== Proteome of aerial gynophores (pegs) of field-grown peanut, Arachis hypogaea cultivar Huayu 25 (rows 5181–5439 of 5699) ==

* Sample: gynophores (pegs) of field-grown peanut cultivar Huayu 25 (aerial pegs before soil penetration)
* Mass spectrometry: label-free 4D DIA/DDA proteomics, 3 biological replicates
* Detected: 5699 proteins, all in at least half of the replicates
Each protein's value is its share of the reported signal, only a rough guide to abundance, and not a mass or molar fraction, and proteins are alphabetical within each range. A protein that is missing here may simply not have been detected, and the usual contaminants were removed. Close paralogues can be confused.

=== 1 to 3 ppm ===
* Ahy_A01g000903 (Low-density receptor-like protein(predicted)) [A0A445ELN5]
* Ahy_A01g000935 (Transcription termination factor like(predicted)) [A0A445ELK3]
* Ahy_A01g001771 (SEC7 domain-containing protein) [A0A445EPF8]
* Ahy_A01g002210 (Histone deacetylase) [A0A445EQI2]
* Ahy_A01g002844 (ADP-ribosylation factor-like protein 2(predicted)) [A0A445ERT0]
* Ahy_A01g003308 (Short-chain dehydrogenase TIC 32, chloroplastic(predicted)) [A0A445ET14]
* Ahy_A01g003858 (Lgl_C domain-containing protein) [A0A445EU34]
* Ahy_A01g004455 (Alpha-1,4 glucan phosphorylase) [A0A445EW60]
* Ahy_A01g004870 (Lipase_GDSL domain-containing protein) [A0A445EXD8]
* Ahy_A02g005123 (WD_REPEATS_REGION domain-containing protein) [A0A445E5T9]
* Ahy_A02g005205 (Peptidase A1 domain-containing protein(predicted)) [A0A445E616]
* Ahy_A02g005352 (Epimerase domain-containing protein) [A0A445E6D9]
* Ahy_A02g005704 (RNA helicase) [A0A445E7Q7]
* Ahy_A02g006472 (Transcription factor SCREAM2(predicted)) [A0A445E9T2]
* Ahy_A02g006711 (Ribosomal_L18e/L15P domain-containing protein) [A0A445EAD7]
* Ahy_A02g006901 (Ubiquitinyl hydrolase 1) [A0A445EAW0]
* Ahy_A02g007042 (Aldehyde oxidase GLOX(predicted)) [A0A445EBN6]
* Ahy_A02g007106 (Aldo_ket_red domain-containing protein) [A0A445EC79]
* Ahy_A02g007134 (TOG domain-containing protein) [A0A445EBJ3]
* Ahy_A02g008178 (F-box domain-containing protein) [A0A445EEM5]
* Ahy_A02g008187 (CLIP-associated protein-like(predicted)) [A0A445EE58]
* Ahy_A02g008334 (GLTP domain-containing protein) [A0A445EE63]
* Ahy_A02g008477 (Cytochrome P450 77A3(predicted)) [A0A445EEQ1]
* Ahy_A02g009393 (Protein EMBRYO DEFECTIVE 514(predicted)) [A0A445EGY8]
* Ahy_A02g009772 (Serine O-acetyltransferase) [A0A445EIA0]
* Ahy_A02g009970 (Protein kinase domain-containing protein) [A0A445EIN1]
* Ahy_A03g010579 (Protein EXORDIUM-like 2(predicted)) [A0A445DMT4]
* Ahy_A03g010647 (Mannan endo-1,4-beta-mannosidase) [A0A445DN26]
* Ahy_A03g010861 (GOLD domain-containing protein) [A0A445DNS9]
* Ahy_A03g011063 (Potassium transporter) [A0A445DPF8]
* Ahy_A03g011136 (Putative SOUL heme-binding protein(predicted)) [A0A445DPS5]
* Ahy_A03g011199 (UDP-glycosyltransferase 91A1 (Fragment)(predicted)) [A0A445DPZ6]
* Ahy_A03g011296 (CENP-V/GFA domain-containing protein) [A0A445DQE9]
* Ahy_A03g011791 (PB1 domain-containing protein) [A0A445DRR8]
* Ahy_A03g011818 (Dynamin-related protein 3A isoform A(predicted)) [A0A445DRT7]
* Ahy_A03g011856 (AIG1-type G domain-containing protein) [A0A445DRX5]
* Ahy_A03g011911 (C2 domain-containing protein) [A0A445DS26]
* Ahy_A03g013698 (Beta-ketoacyl-[acyl-carrier-protein] synthase I) [A0A445DW17]
* Ahy_A03g014103 (Amino_oxidase domain-containing protein) [A0A445DX77]
* Ahy_A03g014345 (Aldedh domain-containing protein) [A0A445DXH3]
* Ahy_A03g014498 (Ceramide glucosyltransferase) [A0A445DY48]
* Ahy_A03g014836 (Cell division cycle protein 48-like isoform B(predicted)) [A0A445DYX6]
* Ahy_A03g015260 (DUF218 domain-containing protein(predicted)) [A0A445E014]
* Ahy_A03g016063 (Component of oligomeric Golgi complex 7) [A0A445E262]
* Ahy_A03g016312 (Putative caffeine synthase 4 (Fragment)(predicted)) [A0A445E2U4]
* Ahy_A03g016412 (WD-40 repeat-containing protein MSI3(predicted)) [A0A445E3D1]
* Ahy_A03g016417 (UBC core domain-containing protein) [A0A445E387]
* Ahy_A03g016883 (4-hydroxy-3-methylbut-2-en-1-yl diphosphate synthase (Ferredoxin), chloroplastic (Fragment)(predicted)) [A0A445E4W3]
* Ahy_A03g016976 (Cyclin-dependent kinases regulatory subunit) [A0A445E4W4]
* Ahy_A03g016983 (Protein argonaute 5 isoform A(predicted)) [A0A445E4X4]
* Ahy_A04g017159 (Dolichyl-phosphate beta-glucosyltransferase) [A0A445DA66]
* Ahy_A04g017220 (ABC transporter B family member 20(predicted)) [A0A445DAD5]
* Ahy_A04g017346 (Protein CROWDED NUCLEI 1 isoform A(predicted)) [A0A445DAS1]
* Ahy_A04g017503 (Protein kinase domain-containing protein) [A0A445DB75]
* Ahy_A04g018263 (Rubredoxin-like domain-containing protein) [A0A445DD78]
* Ahy_A04g019607 (Delta-1-pyrroline-5-carboxylate synthase) [A0A445DGC5]
* Ahy_A04g020744 (CULLIN_2 domain-containing protein) [A0A445DIE9]
* Ahy_A04g020854 (Lysosomal beta glucosidase(predicted)) [A0A445DIN3]
* Ahy_A04g021151 (EH domain-containing protein 1(predicted)) [A0A445DJU5]
* Ahy_A04g021459 (Rhodanese domain-containing protein) [A0A445DKJ9]
* Ahy_A04g021479 (AA_TRNA_LIGASE_II domain-containing protein) [A0A445DKF6]
* Ahy_A04g021501 (Protein transport protein SEC23) [A0A445DKM5]
* Ahy_A04g021575 (Calcium permeable stress-gated cation channel 1 isoform A(predicted)) [A0A445DKV2]
* Ahy_A05g022533 (Glyco_transf_64 domain-containing protein) [A0A445D0X8]
* Ahy_A05g022808 (SURF1-like protein) [A0A445D1K8]
* Ahy_A05g022942 (PB1 domain-containing protein) [A0A445D1Z0]
* Ahy_A05g024381 (protein SPIRAL1-like 1(predicted)) [A0A445D5Q2]
* Ahy_A05g024914 (Protein CDC73-like protein (Fragment)(predicted)) [A0A445D7V9]
* Ahy_A06g026046 (Tho1_MOS11_C domain-containing protein) [A0A445CJ89]
* Ahy_A06g026208 (Lipase_GDSL domain-containing protein) [A0A445CJR6]
* Ahy_A06g026210 (Vacuolar protein sorting-associated protein 35) [A0A445CJP9]
* Ahy_A06g026776 (Putative ribosomal protein S11, mitochondrial isoform A(predicted)) [A0A445CLL3]
* Ahy_A06g027464 (WD_REPEATS_REGION domain-containing protein) [A0A445CNR1]
* Ahy_A06g027657 (PORR domain-containing protein) [A0A445CPB9]
* Ahy_A06g028624 (ATP-binding cassette(predicted)) [A0A445CRE3]
* Ahy_A06g028798 (Signal recognition particle receptor subunit beta) [A0A445CRP2]
* Ahy_A06g029002 (Peroxidase) [A0A445CS26]
* Ahy_A06g029063 (Ribosomal_TL5_C domain-containing protein) [A0A445CSF7]
* Ahy_A06g029211 (TOG domain-containing protein) [A0A445CSU3]
* Ahy_A06g029221 (2-on-2 hemoglobin(predicted)) [A0A445CST0]
* Ahy_A06g029812 (Abhydrolase_3 domain-containing protein) [A0A445CUC4]
* Ahy_A06g029974 (Putative EF-hand domain pair protein(predicted)) [A0A445CUS8]
* Ahy_A06g030468 (Inosine-5'-monophosphate dehydrogenase) [A0A445CWC4]
* Ahy_A07g031213 (Putative hemolysin(predicted)) [A0A445C368]
* Ahy_A07g031300 (Protein-methionine-S-oxide reductase) [A0A444YF45]
* Ahy_A07g031355 (Flavodoxin-like domain-containing protein) [A0A445C3Q0]
* Ahy_A07g031814 (Ferritin) [A0A445C556]
* Ahy_A07g032119 (Protein AAR2-like isoform A(predicted)) [A0A445C679]
* Ahy_A07g032584 (U2 small nuclear ribonucleoprotein B'' isoform B(predicted)) [A0A445C776]
* Ahy_A07g032649 (Putative O-methyltransferase 3 isoform A(predicted)) [A0A445C798]
* Ahy_A07g033077 (Aminotran_1_2 domain-containing protein) [A0A445C8F8]
* Ahy_A07g033272 (Protein phosphatase 3(predicted)) [A0A445C8Q5]
* Ahy_A07g033559 (Phosphoglycerate mutase (2,3-diphosphoglycerate-dependent)) [A0A445C9I8]
* Ahy_A07g034315 (4-(cytidine-5'-diphospho)-2-C-methyl-D-erythritol kinase) [A0A445CBS5]
* Ahy_A07g034558 (Beta-galactosidase) [A0A445CCF6]
* Ahy_A07g035572 (WD_REPEATS_REGION domain-containing protein) [A0A445CE45]
* Ahy_A07g036057 (E1_dh domain-containing protein) [A0A445CF45]
* Ahy_A07g036602 (TPR_REGION domain-containing protein) [A0A445CGK5]
* Ahy_A08g037499 (Putative 5'-nucleotidase(predicted)) [A0A445BR23]
* Ahy_A08g037578 (Glucose-induced degradation protein 8-like protein(predicted)) [A0A445BRA8]
* Ahy_A08g037723 (Protein kinase domain-containing protein) [A0A445BRR0]
* Ahy_A08g038130 (Transcriptional corepressor SEUSS (Fragment)(predicted)) [A0A445BSY5]
* Ahy_A08g038162 (Putative methyltransferase PMT26 isoform A(predicted)) [A0A445BSR6]
* Ahy_A08g038924 (subtilisin-like protease SBT1.7(predicted)) [A0A445BUN6]
* Ahy_A08g038956 (LEA_2 domain-containing protein) [A0A445BV04]
* Ahy_A08g040292 (Protein kinase domain-containing protein) [A0A445BYT9]
* Ahy_A08g040418 (Bet_v_1 domain-containing protein) [A0A445BZ79]
* Ahy_A08g040445 (Bet_v_1 domain-containing protein) [A0A445BZB2]
* Ahy_A08g040757 (Protein arginine N-methyltransferase) [A0A445C0H5]
* Ahy_A08g040980 (Peptidase A1 domain-containing protein) [A0A445C182]
* Ahy_A08g041277 (BnaA10g03240D protein(predicted)) [A0A445C270]
* Ahy_A09g042055 (Glutaminyl-tRNA synthetase) [A0A445BEK9]
* Ahy_A09g042181 (Glycosyltransferase) [A0A445BF35]
* Ahy_A09g042186 (TMV resistance protein N-like(predicted)) [A0A445BF66]
* Ahy_A09g042187 (S-methyl-5-thioribose kinase) [A0A445BF06]
* Ahy_A09g042279 (LEA_2 domain-containing protein) [A0A445BFD3]
* Ahy_A09g042498 (60S ribosomal protein L36) [A0A445BG24]
* Ahy_A09g042686 (DNA-binding protein PD2(predicted)) [A0A445BGI3]
* Ahy_A09g044431 (Pentatricopeptide repeat-containing protein isoform A(predicted)) [A0A445BK38]
* Ahy_A09g044639 (DUF1995 domain-containing protein) [A0A445BKH2]
* Ahy_A09g045038 (Putative root-knot resistance protein(predicted)) [A0A445BLD8]
* Ahy_A09g045094 (Pectin acetylesterase) [A0A445BLI9]
* Ahy_A09g045601 (Germin-like protein) [A0A445BMR2]
* Ahy_A09g045821 (Glyco_trans_2-like domain-containing protein) [A0A445BNA8]
* Ahy_A09g045910 (Kunitz-type trypsin inhibitor KTI1 (Fragment)(predicted)) [A0A445BNF0]
* Ahy_A09g046196 (Protein ROOT HAIR DEFECTIVE 3 homolog) [A0A445BP62]
* Ahy_A09g046340 (M20_dimer domain-containing protein) [A0A445BPH6]
* Ahy_A09g046465 (VHS domain-containing protein) [A0A445BPX3]
* Ahy_A10g046825 (AMP-binding domain-containing protein) [A0A445B0N0]
* Ahy_A10g047029 (AICAR transformylase) [A0A445B1A4]
* Ahy_A10g047281 (Intu_longin_1 domain-containing protein) [A0A445B279]
* Ahy_A10g047490 (Glycosyltransferase) [A0A445B2T2]
* Ahy_A10g048696 (S-adenosyl-L-methionine-dependent methyltransferase(predicted)) [A0A445B5N6]
* Ahy_A10g049734 (Protein yippee-like) [A0A444X2D0]
* Ahy_A10g050314 (ATP synthase subunit b 1 like(predicted)) [A0A445B959]
* Ahy_A10g051078 (1,3-beta-glucan synthase) [A0A445BBI0]
* Ahy_A10g051296 (Lactamase_B domain-containing protein) [A0A445BCC8]
* Ahy_A10g051327 (CULLIN_2 domain-containing protein) [A0A445BCE6]
* Ahy_B01g051425 (Alpha/Beta hydrolase fold(predicted)) [A0A445ALQ4]
* Ahy_B01g051683 (DNA replication complex GINS protein PSF2) [A0A445AMK1]
* Ahy_B01g052026 (Protein-serine/threonine phosphatase) [A0A445ANE9]
* Ahy_B01g052034 (WEB family protein(predicted)) [A0A445ANE6]
* Ahy_B01g052243 (Peptidase A1 domain-containing protein) [A0A445ANX3]
* Ahy_B01g052614 (AB hydrolase-1 domain-containing protein) [A0A445AQ25]
* Ahy_B01g053256 (Protein kinase domain-containing protein) [A0A445ARI9]
* Ahy_B01g053353 (Protein kinase domain-containing protein(predicted)) [A0A445ARL4]
* Ahy_B01g053992 (Fatty acid hydroxylase domain-containing protein) [A0A445AT18]
* Ahy_B01g054294 (ATPase, F1 complex, OSCP/delta subunit(predicted)) [A0A445ATN6]
* Ahy_B01g055069 (WD_REPEATS_REGION domain-containing protein) [A0A445AV22]
* Ahy_B01g055092 (4-coumarate--CoA ligase 1 isoform B(predicted)) [A0A445AV58]
* Ahy_B01g055142 (HD domain-containing protein) [A0A445AVC3]
* Ahy_B01g055429 (Bet v I type allergen(predicted)) [A0A445AW87]
* Ahy_B01g056272 (TIP120 domain-containing protein) [A0A445AYN0]
* Ahy_B01g056987 (AMP-binding domain-containing protein(predicted)) [A0A445B012]
* Ahy_B02g057912 (Glycosyltransferase) [A0A445ADB1]
* Ahy_B02g059095 (5-oxoprolinase (Fragment)(predicted)) [A0A445AG48]
* Ahy_B02g059414 (Tol-Pal system protein TolB(predicted)) [A0A445AGN3]
* Ahy_B02g059439 (Putative TPR repeat-containing protein(predicted)) [A0A445AGT6]
* Ahy_B02g059671 (Ribosomal_L2_C domain-containing protein) [A0A445AGY8]
* Ahy_B02g059884 (7-hydroxymethyl chlorophyll a reductase, chloroplastic(predicted)) [A0A445AHD2]
* Ahy_B02g060115 (GlcNAc-1-P transferase) [A0A445AHV6]
* Ahy_B03g062019 (CX9C domain-containing protein) [A0A444ZST2]
* Ahy_B03g062206 (Hyccin protein(predicted)) [A0A444ZTT1]
* Ahy_B03g062594 (RRM domain-containing protein) [A0A444ZUP9]
* Ahy_B03g062769 (Putative nucleoredoxin 1(predicted)) [A0A444ZVS4]
* Ahy_B03g062816 (Anthranilate phosphoribosyltransferase(predicted)) [A0A444ZVD6]
* Ahy_B03g063031 (Pyridoxal kinase) [A0A444ZW63]
* Ahy_B03g063213 (Lipoxygenase) [A0A444ZWN6]
* Ahy_B03g063509 (Ras-related protein Rab7(predicted)) [A0A444ZXW4]
* Ahy_B03g063589 (Cellulose synthase) [A0A444ZXL8]
* Ahy_B03g064101 (Protein kinase domain-containing protein) [A0A444ZYU5]
* Ahy_B03g064308 (Dirigent protein) [A0A444ZZC1]
* Ahy_B03g064475 (UDP-glucose 4-epimerase) [A0A444ZZN3]
* Ahy_B03g065621 (Serine carboxypeptidase-like 12 isoform A(predicted)) [A0A445A209]
* Ahy_B03g066906 (Isoleucyl-tRNA synthetase) [A0A445A596]
* Ahy_B03g067181 (Plant/T7A14-6 protein(predicted)) [A0A445A626]
* Ahy_B03g067297 (FT-interacting protein 1(predicted)) [A0A445A6D7]
* Ahy_B03g067359 (UMP-CMP kinase) [A0A445A6J2]
* Ahy_B03g067719 (L-ascorbate oxidase isogeny(predicted)) [A0A445A7M6]
* Ahy_B03g068743 (Peptidylprolyl isomerase) [A0A445AAR8]
* Ahy_B03g068873 (Methyltransferase) [A0A445ABM6]
* Ahy_B04g068999 (UPF0631 plant-like protein(predicted)) [A0A444ZBD0]
* Ahy_B04g069022 (Heat shock 70 kDa protein 17 (Fragment)(predicted)) [A0A444ZBH3]
* Ahy_B04g069413 (TPT domain-containing protein) [A0A444ZCJ6]
* Ahy_B04g069934 (Alpha-glucosidase(predicted)) [A0A444ZE12]
* Ahy_B04g070134 (UBC core domain-containing protein) [A0A444ZF42]
* Ahy_B04g070294 (ABC transporter C family member 4(predicted)) [A0A444ZGG9]
* Ahy_B04g071898 (Methyltransferase) [A0A444ZM02]
* Ahy_B04g072436 (Glycosyl transferase, family 14(predicted)) [A0A444ZN88]
* Ahy_B04g073360 (Inositol hexakisphosphate and diphosphoinositol-pentakisphosphate kinase) [A0A444ZQ85]
* Ahy_B04g073500 (subtilisin-like protease Glyma18g48580 isoform X1(predicted)) [A0A444ZQJ8]
* Ahy_B04g073565 (Acyl-coenzyme A thioesterase 9, mitochondrial(predicted)) [A0A444ZQQ0]
* Ahy_B05g074151 (Putative ribosomal protein S11, mitochondrial(predicted)) [A0A444YY21]
* Ahy_B05g074352 (beta-glucosidase 12-like(predicted)) [A0A444YYM1]
* Ahy_B05g075757 (Carbonic anhydrase) [A0A444Z1Z5]
* Ahy_B05g076149 (CULLIN_2 domain-containing protein) [A0A444Z325]
* Ahy_B05g077466 (Putative apyrase 6 isoform A(predicted)) [A0A444Z530]
* Ahy_B06g080375 (PPR_long domain-containing protein) [A0A444YHW6]
* Ahy_B06g080558 (Exocyst complex component) [A0A444YID2]
* Ahy_B06g080798 (Prolyl-tRNA synthetase) [A0A444YIZ9]
* Ahy_B06g081031 (sucrose nonfermenting 4-like protein(predicted)) [A0A444YJX7]
* Ahy_B06g081069 (Mannosylglycoprotein endo-beta-mannosidase(predicted)) [A0A444YK15]
* Ahy_B06g081202 (Aldo_ket_red domain-containing protein) [A0A444YKI2]
* Ahy_B06g081358 (Germin-like protein) [A0A444YKX7]
* Ahy_B06g081691 (Subtilisin-like protease SBT1.5 isoform A(predicted)) [A0A444YLM0]
* Ahy_B06g081815 (Long-chain-alcohol oxidase) [A0A444YM97]
* Ahy_B06g081942 (CLIP-associated protein(predicted)) [A0A444YMD5]
* Ahy_B06g082747 (Protein SHOOT GRAVITROPISM 6 isoform A(predicted)) [A0A444YP14]
* Ahy_B06g084007 (Glycosyltransferase) [A0A444YR31]
* Ahy_B06g084053 (Prephenate dehydrogenase(predicted)) [A0A444YR62]
* Ahy_B06g084284 (YTH domain-containing protein) [A0A444YRI1]
* Ahy_B06g084291 (Short-chain type dehydrogenase(predicted)) [A0A444YRJ9]
* Ahy_B06g084679 (Omega-hydroxypalmitate O-feruloyl transferase(predicted)) [A0A444YSI8]
* Ahy_B06g085657 (Glyco_18 domain-containing protein) [A0A444YV83]
* Ahy_B06g085831 (RRM domain-containing protein) [A0A444YVR8]
* Ahy_B06g085910 (Peptidylprolyl isomerase) [A0A444YW01]
* Ahy_B07g086563 (Protein odr-4 isogeny(predicted)) [A0A444YA61]
* Ahy_B07g088426 (Non-specific serine/threonine protein kinase) [A0A444YEF1]
* Ahy_B08g089189 (CBS domain-containing protein CBSCBSPB3-like isoform X1(predicted)) [A0A444XX37]
* Ahy_B08g089378 (ENTH domain-containing protein) [A0A444XXR9]
* Ahy_B08g089619 (Nuclear pore complex protein NUP205 isoform A(predicted)) [A0A444XYC1]
* Ahy_B08g089655 (RNA polymerase II transcription elongation factor DSIF/SUPT5H/SPT5(predicted)) [A0A444XYI3]
* Ahy_B08g089835 (SUMO-activating enzyme subunit) [A0A444XYX4]
* Ahy_B08g090034 (Actin family(predicted)) [A0A444XZJ0]
* Ahy_B08g090213 (NADH-cytochrome b5 reductase) [A0A444XZP5]
* Ahy_B08g092208 (WD_REPEATS_REGION domain-containing protein) [A0A444Y3F3]
* Ahy_B08g093196 (Phytocyanin domain-containing protein) [A0A444Y5J1]
* Ahy_B08g093727 (Peroxisome biogenesis protein 22 isoform A(predicted)) [A0A444Y6T3]
* Ahy_B08g094093 (4-hydroxy-3-methylbut-2-en-1-yl diphosphate synthase(predicted)) [A0A444Y7V9]
* Ahy_B08g094290 (Histidine protein methyltransferase 1-like isoform F(predicted)) [A0A444Y8F5]
* Ahy_B09g095263 (Plant/F1L3-4 protein, putative) [A0A444XDD0]
* Ahy_B09g095321 (Acetylornithine transaminase) [A0A444XDG6]
* Ahy_B09g095645 (Cytochrome P450 82C2(predicted)) [A0A444XFH6]
* Ahy_B09g095822 (LsmAD domain-containing protein) [A0A444XGJ0]
* Ahy_B09g096602 (CBFD_NFYB_HMF domain-containing protein) [A0A444XLL4]
* Ahy_B09g096839 (Protein kinase domain-containing protein) [A0A444XMI2]
* Ahy_B09g097599 (Heterogeneous nuclear ribonucleoprotein) [A0A444XPK1]
* Ahy_B09g097781 (Protein SIEVE ELEMENT OCCLUSION B) [A0A444XPT8]
* Ahy_B09g099138 (Embryogenesis-associated protein) [A0A444XT56]
* Ahy_B09g099392 (RNA-binding protein) [A0A444XTR9]
* Ahy_B09g100031 (Pre-mRNA-processing factor 40 isogeny A(predicted)) [A0A444XWL2]
* Ahy_B09g100136 (Geraniol 8-hydroxylase) [A0A444XVT9]
* Ahy_B09g100248 (Tripeptidyl-peptidase II) [A0A444XXB7]
* Ahy_B10g100368 (Lgl_C domain-containing protein) [A0A444WWA9]
* Ahy_B10g100823 (SCP domain-containing protein) [A0A444WXV5]
* Ahy_B10g101156 (GDSL esterase/lipase At1g28600 family(predicted)) [A0A444WYT0]
* Ahy_B10g101250 (PPM-type phosphatase domain-containing protein) [A0A444WZ71]
* Ahy_B10g101576 (Ribosome biogenesis GTPase(predicted)) [A0A444WZT1]
* Ahy_B10g101921 (ATP synthase subunit b 1 like(predicted)) [A0A444X0Z6]
* Ahy_B10g102140 (SAP domain-containing protein) [A0A444X191]
* Ahy_B10g103403 (PKS_ER domain-containing protein) [A0A444X3N3]
* Ahy_B10g103957 (Peroxidase) [A0A444X4F6]
* Ahy_B10g105284 (bystin(predicted)) [A0A444X825]
* Ahy_B10g105462 (3-dehydroquinate synthase(predicted)) [A0A444X816]
* Ahy_B10g105625 (Sacchrp_dh_NADP domain-containing protein) [A0A444X8U6]
* Ahy_B10g105909 (Hydrolase_4 domain-containing protein) [A0A444X9I2]
* Ahy_Scaffold1g106951 (Maternal effect embryo arrest protein (Fragment)(predicted)) [A0A444WTN8]
* Ahy_Scaffold1g107281 (Pentatricopeptide repeat-containing protein, mitochondrial (Fragment)(predicted)) [A0A444WV49]
* rpl23 (50S ribosomal protein L23, chloroplastic) [A0A158UVM4]